Left ventricular proteome of mice on high-fat diet with L-NAME compared with chow

Adult mice were fed a high-fat diet and given L-NAME in their drinking water; the comparison group ate standard chow. L-NAME blocks nitric oxide synthases and raises blood pressure. Combined with obesity, it produces features of heart failure with preserved ejection fraction. Left ventricles were analysed as whole tissue.

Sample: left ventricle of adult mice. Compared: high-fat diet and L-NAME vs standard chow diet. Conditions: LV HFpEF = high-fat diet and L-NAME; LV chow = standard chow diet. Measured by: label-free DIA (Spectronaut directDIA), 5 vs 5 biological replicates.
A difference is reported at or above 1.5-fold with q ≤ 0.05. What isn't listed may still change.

Of 4858 proteins tested, 32 were higher and 13 lower in “LV HFpEF” than in “LV chow”.

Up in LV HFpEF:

| gene | accession | name | factor | same direction in |
| --- | --- | --- | --- | --- |
| Hmgcs2 | P54869 | Hydroxymethylglutaryl-CoA synthase, mitochondrial | 6.6× | 5/5 |
| Pdk4 | O70571 | [Pyruvate dehydrogenase (acetyl-transferring)] kinase isozyme 4, mitochondrial | 4.6× | 5/5 |
| Abhd5 | Q9DBL9 | 1-acylglycerol-3-phosphate O-acyltransferase ABHD5 | 3.2× | 5/5 |
| Plin5 | Q8BVZ1 | Perilipin-5 | 2.6× | 5/5 |
| Hsd17b11 | Q9EQ06 | Estradiol 17-beta-dehydrogenase 11 | 2.5× | 5/5 |
| Lypd8l | Q6YI28 | EP1 | 2.4× | 5/5 |
| Acot2 | Q9QYR9 | Acyl-coenzyme A thioesterase 2, mitochondrial | 2.1× | 5/5 |
| Btnl9 | Q8BJE2 | Butyrophilin-like protein 9 | 2.1× | 5/5 |
| Acox1 | Q9R0H0 | Peroxisomal acyl-coenzyme A oxidase 1 | 2× | 5/5 |
| Acot1 | O55137 | Acyl-coenzyme A thioesterase 1 | 2× | 5/5 |
| Aifm2 | Q8BUE4 | Ferroptosis suppressor protein 1 | 2× | 5/5 |
| Gsta2 | P10648 | Glutathione S-transferase A2 | 1.9× | 5/5 |
| Lipe | E9Q4M2 | Hormone-sensitive lipase | 1.9× | 5/5 |
| Plbd1 | Q8VCI0 | Phospholipase B-like 1 | 1.9× | 5/5 |
| Impa2 | Q91UZ5 | Inositol monophosphatase 2 | 1.9× | 5/5 |
| Nudt7 | Q99P30 | Peroxisomal coenzyme A diphosphatase NUDT7 | 1.9× | 5/5 |
| Myl1 | P05977 | Myosin light chain 1/3, skeletal muscle isoform | 1.8× | 5/5 |
| Scp2 | P32020 | Sterol carrier protein 2 | 1.8× | 5/5 |
| Agpat3 | Q9D517 | 1-acyl-sn-glycerol-3-phosphate acyltransferase gamma | 1.7× | 5/5 |
| Gpc4 | P51655 | Glypican-4 | 1.7× | 5/5 |
| Ech1 | O35459 | Delta(3,5)-Delta(2,4)-dienoyl-CoA isomerase, mitochondrial | 1.7× | 5/5 |
| Cat | P24270 | Catalase | 1.7× | 5/5 |
| Ephx2 | P34914 | Bifunctional epoxide hydrolase 2 | 1.7× | 5/5 |
| Hsd17b4 | P51660 | Peroxisomal multifunctional enzyme type 2 | 1.7× | 5/5 |
| Abcd3 | P55096 | ATP-binding cassette sub-family D member 3 | 1.7× | 5/5 |
| Comt | O88587 | Catechol O-methyltransferase | 1.6× | 5/5 |
| Ehhadh | Q9DBM2 | Peroxisomal bifunctional enzyme | 1.6× | 5/5 |
| Lonp2 | Q9DBN5 | Lon protease homolog 2, peroxisomal | 1.6× | 5/5 |
| Vwa8 | Q8CC88 | von Willebrand factor A domain-containing protein 8 | 1.6× | 5/5 |
| Saraf | Q8R3Q0 | Store-operated calcium entry-associated regulatory factor | 1.5× | 5/5 |
| Nudt12 | Q9DCN1 | NAD-capped RNA hydrolase NUDT12 | 1.5× | 5/5 |
| Creg1 | O88668 | Protein CREG1 | 1.5× | 5/5 |

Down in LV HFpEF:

| symbol | accession | name | factor | same direction in |
| --- | --- | --- | --- | --- |
| Abat | P61922 | 4-aminobutyrate aminotransferase, mitochondrial | 2.9× | 5/5 |
| Aldob | Q91Y97 | Fructose-bisphosphate aldolase B | 2.5× | 5/5 |
| Gcat | O88986 | 2-amino-3-ketobutyrate coenzyme A ligase, mitochondrial | 2.4× | 5/5 |
| Gnb3 | Q61011 | Guanine nucleotide-binding protein G(I)/G(S)/G(T) subunit beta-3 | 2× | 5/5 |
| Pxdn | Q3UQ28 | Peroxidasin homolog | 1.8× | 5/5 |
| Zbed5 | B2RPU8 | SCAN domain containing 3 | 1.6× | 5/5 |
| Pde1c | Q64338 | Dual specificity calcium/calmodulin-dependent 3',5'-cyclic nucleotide phosphodiesterase 1C | 1.6× | 5/5 |
| Pycard | Q9EPB4 | Apoptosis-associated speck-like protein containing a CARD | 1.6× | 5/5 |
| Tmlhe | Q91ZE0 | Trimethyllysine dioxygenase, mitochondrial | 1.5× | 5/5 |
| Oxct1 | Q9D0K2 | Succinyl-CoA:3-ketoacid coenzyme A transferase 1, mitochondrial | 1.5× | 5/5 |
| Aldh1b1 | Q9CZS1 | Aldehyde dehydrogenase X, mitochondrial | 1.5× | 5/5 |

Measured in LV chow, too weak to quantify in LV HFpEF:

| symbol | protein id | protein | replicates detected |
| --- | --- | --- | --- |
| Lrch1 | P62046 | Leucine-rich repeat and calponin homology domain-containing protein 1 | 4/5 |
| Abcd2 | Q61285 | ATP-binding cassette sub-family D member 2 | 4/5 |

Higher levels of Hmgcs2, a ketogenesis enzyme, and Pdk4, which restrains glucose oxidation, point to a shift toward fatty acid use. The lipid droplet regulators Plin5, Abhd5 and hormone-sensitive lipase rise as well. Several peroxisomal beta-oxidation proteins (Acox1, Ehhadh, Hsd17b4, Abcd3) and catalase are also raised, a typical response of heart muscle to a high-fat diet.